# Phospholipid-transporting ATPase DNF1 (DNF1), Saccharomyces cerevisiae

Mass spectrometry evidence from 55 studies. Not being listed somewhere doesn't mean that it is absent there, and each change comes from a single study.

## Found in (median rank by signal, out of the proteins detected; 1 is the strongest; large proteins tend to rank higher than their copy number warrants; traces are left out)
• cultured cells [#1600 of 3700 (44 studies, middle half 1300 to 2100)]

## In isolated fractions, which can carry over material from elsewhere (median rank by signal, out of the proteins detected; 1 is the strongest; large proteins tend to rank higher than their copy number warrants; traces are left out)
• cultured cells, ER membranes, Elo3 immunoisolation [#46 of 2100 (1 study)]
• cultured cells, carbonate-washed membranes [#94 of 2900 (1 study)]
• cultured cells, vacuolar membrane [#190 of 2600 (1 study)]
• cultured cells, ER membranes, Rtn1 immunoisolation [#190 of 1600 (1 study)]
• cultured cells, crude membranes [#330 of 3500 (1 study)]
• cultured cells, nucleus [#610 of 3400 (1 study)]
• cultured cells, insoluble fraction [#610 of 3000 (2 studies, 420 to 810)]
• cultured cells, chromatin [#830 of 4600 (1 study)]
• cultured cells, 24,000 g pellet [#720 of 3400 (1 study)]
• cultured cells, 12,000 g pellet [#830 of 3600 (1 study)]

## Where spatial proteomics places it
• plasma membrane [yeast cells]

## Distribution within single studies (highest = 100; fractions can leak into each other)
• fractions of cultured cells: ER membranes, Rtn1 immunoisolation 100, carbonate-washed membranes 67, crude membranes 30, whole 11
• fractions of cultured cells: 24,000 g pellet 100, 12,000 g pellet 95, 6,000 g pellet 51, 1,000 g pellet 46, down to 78,000 g pellet 35

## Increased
• nitrogen limitation (C/N 30) vs carbon limitation — Saccharomyces cerevisiae chemostat cultures at dilution rate 0.2 per hour — 1.4-fold (n=2)
• nitrogen limitation (C/N 50) vs carbon limitation — Saccharomyces cerevisiae chemostat cultures at dilution rate 0.2 per hour — 1.4-fold (n=2)
• vps1 deletion vs wild type — vacuoles isolated from Saccharomyces cerevisiae cells — 2.7-fold (n=3)

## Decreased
• 42 °C for 60 min vs 25 °C, Hsf1-depleted Msn2/4-deleted cells — Saccharomyces cerevisiae cells — 2-fold (n=3)
• desiccated and rehydrated soluble fraction vs total lysate — clarified lysate of Saccharomyces cerevisiae BY4742 cells from log-phase culture — 2-fold (n=3)

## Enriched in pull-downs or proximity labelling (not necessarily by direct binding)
• eGFP-Atg8 pull-down (wild-type Ede1) vs untagged control — anti-GFP pull-downs from rapamycin-treated Saccharomyces cerevisiae cells — 45-fold (n=4)

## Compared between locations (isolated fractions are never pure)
• pellet vs supernatant fraction, unstressed — high-speed sedimentation fractions of cross-linked lysate of Saccharomyces cerevisiae cells expressing Myc-tagged Tpk3 — 3.1-fold higher (n=3)
• Elo3-isolated ER membranes vs whole cell lysate — Saccharomyces cerevisiae cells expressing Elo3 bait grown in SCD complete medium — 16-fold higher (n=3)
• Rtn1-isolated ER membranes vs whole cell lysate — Saccharomyces cerevisiae cells expressing Rtn1 bait grown in SCD complete medium — 15-fold higher (n=3)

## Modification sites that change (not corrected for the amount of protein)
• S104 phosphorylation (P32660): starvation vs exponential growth — Saccharomyces cerevisiae BY4741 cells — 3.6-fold lower (n=2)
• S1496 phosphorylation (P32660): rim15 deletion vs wild type, both treated with rapamycin for 1 h — Saccharomyces cerevisiae cells grown in synthetic dextrose complete medium — 2.4-fold lower (n=3)
• S1520 phosphorylation (P32660): nitrogen starvation vs exponential growth, wild type — Saccharomyces cerevisiae wild-type cells grown in synthetic dextrose complete medium — 1.6-fold lower (n=6)
• S1545 phosphorylation (P32660): 8 days of starvation vs exponential growth, both untreated — Saccharomyces cerevisiae cells grown in SD medium — 3.2-fold lower (n=3)
• S1545 phosphorylation (P32660): heat shock vs exponential growth, both untreated — Saccharomyces cerevisiae cells grown in SD medium — 2-fold lower (n=3)
• S1552 phosphorylation (P32660): starvation vs exponential growth — Saccharomyces cerevisiae BY4741 cells — 2.7-fold lower (n=2)
• S1563 phosphorylation (P32660): starvation vs exponential growth — Saccharomyces cerevisiae BY4741 cells — quantified only in Exponential (n=2)
• S53 phosphorylation (P32660): 8 days of starvation vs exponential growth, both untreated — Saccharomyces cerevisiae cells grown in SD medium — 13-fold lower (n=3)
• S53 phosphorylation (P32660): heat shock vs exponential growth, both untreated — Saccharomyces cerevisiae cells grown in SD medium — 3.4-fold lower (n=3)
• S81 phosphorylation (P32660): starvation vs exponential growth — Saccharomyces cerevisiae BY4741 cells — 2.9-fold lower (n=2)
• T1551 phosphorylation (P32660): starvation vs exponential growth — Saccharomyces cerevisiae BY4741 cells — 2.5-fold lower (n=2)
• T58 phosphorylation (P32660): nitrogen starvation vs exponential growth, wild type — Saccharomyces cerevisiae wild-type cells grown in synthetic dextrose complete medium — 3.7-fold lower (n=6)
• T58 phosphorylation (P32660): starvation vs exponential growth — Saccharomyces cerevisiae BY4741 cells — 2-fold higher (n=2)
• T85 phosphorylation (P32660): starvation vs exponential growth — Saccharomyces cerevisiae BY4741 cells — 5.5-fold lower (n=2)